CE 17:0

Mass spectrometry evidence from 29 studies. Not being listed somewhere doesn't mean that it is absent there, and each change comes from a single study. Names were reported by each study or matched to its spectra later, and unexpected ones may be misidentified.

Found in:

• blood plasma (Homo sapiens); 7 studies
• blood plasma (Mus musculus); 3 studies
• liver (Mus musculus); 2 studies
• blood serum (Bos taurus); 1 study
• blood plasma (Canis lupus familiaris); 1 study
• blood serum (Homo sapiens); 1 study
• umbilical cord blood plasma (Homo sapiens); 1 study
• feces (Homo sapiens); 1 study
• A549 cells (Homo sapiens); 1 study
• HT-1080 cells (Homo sapiens); 1 study
• ear skin (Mus musculus); 1 study
• heart (Mus musculus); 1 study
• cecum (Mus musculus); 1 study
• cecum (Mus musculus with Bacteroides thetaiotaomicron); 1 study
• bone marrow-derived macrophages (Mus musculus); 1 study
• heart ventricle (Mus musculus); 1 study
• liver tumor (Mus musculus); 1 study
• feces (Mus musculus); 1 study
• white adipose tissue (Myotis lucifugus); 1 study
• blood plasma (Rattus norvegicus); 1 study
• supraspinatus muscle (Rattus norvegicus); 1 study
• distal colon (Rattus norvegicus); 1 study

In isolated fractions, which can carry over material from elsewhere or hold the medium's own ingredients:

• corpus luteum, lipid droplets (Bos taurus); 1 study
• kidney cortex, mitochondria (Rattus norvegicus); 1 study

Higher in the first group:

• acetylated LDL preload vs untreated [bone marrow-derived macrophages from male C57BL/6J mice]: 210× (n=4)
• TLR3 ligand (48 h) vs untreated [bone marrow-derived macrophages from male C57BL/6J mice]: 21× (n=4)
• TLR4 ligand (48 h) vs untreated [bone marrow-derived macrophages from male C57BL/6J mice]: 19× (n=4)
• TLR7 ligand (48 h) vs untreated [bone marrow-derived macrophages from male C57BL/6J mice]: 1.6× (n=4)
• TLR3 ligand (48 h) vs no ligand, both preloaded with acetylated LDL [bone marrow-derived macrophages from male C57BL/6J mice]: 1.5× (n=4)
• TLR3 ligand (24 h) vs untreated [bone marrow-derived macrophages differentiated in culture from C57BL/6J mice]: 10× (n=4)
• TLR4 ligand (24 h) vs untreated [bone marrow-derived macrophages differentiated in culture from C57BL/6J mice]: 5.1× (n=4)
• TLR7 ligand (24 h) vs untreated [bone marrow-derived macrophages differentiated in culture from C57BL/6J mice]: 2.1× (n=4)
• TLR9 ligand (24 h) vs untreated [bone marrow-derived macrophages differentiated in culture from C57BL/6J mice]: 1.8× (n=4); this study has 4 more such comparisons
• TLR2 ligand (48 h) vs untreated [bone marrow-derived macrophages from C57BL/6J mice]: 1.5× (n=4)
• TLR3 ligand (48 h) vs untreated [bone marrow-derived macrophages from C57BL/6J mice]: 35× (n=4)
• TLR4 ligand (48 h) vs untreated [bone marrow-derived macrophages from C57BL/6J mice]: 10× (n=4)
• TLR7 ligand (48 h) vs untreated [bone marrow-derived macrophages from C57BL/6J mice]: 6.2× (n=4); this study has 2 more such comparisons
• interferon-beta vs untreated [bone marrow-derived macrophages from C57BL/6J mice, wild-type]: 1.5× (n=4)
• interferon-gamma vs untreated [bone marrow-derived macrophages from C57BL/6J mice, wild-type]: 2.9× (n=4)
• TLR3 ligand vs untreated [bone marrow-derived macrophages from C57BL/6J mice, wild-type]: 13× (n=4)
• TLR4 ligand vs untreated [bone marrow-derived macrophages from C57BL/6J mice, wild-type]: 5.8× (n=4); this study has 2 more such comparisons
• alkylglycerol diet vs standard chow, in non-transgenic mice [ventricles of 26-week-old female mice]: 1.6× (n=11)

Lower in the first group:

• lauric acid-rich diet vs normal chow, both with vehicle [plasma of female mice with experimental autoimmune encephalomyelitis]: 2.6× (n=9)
• TLR4 ligand vs untreated, in IFNAR knockout cells [bone marrow-derived macrophages from C57BL/6J mice, IFNAR knockout]: 2× (n=4)
• caPI3K transgene (homozygous) vs non-transgenic, females [ventricles of approximately 20-week-old female FVB/N mice]: 1.7× (n=12)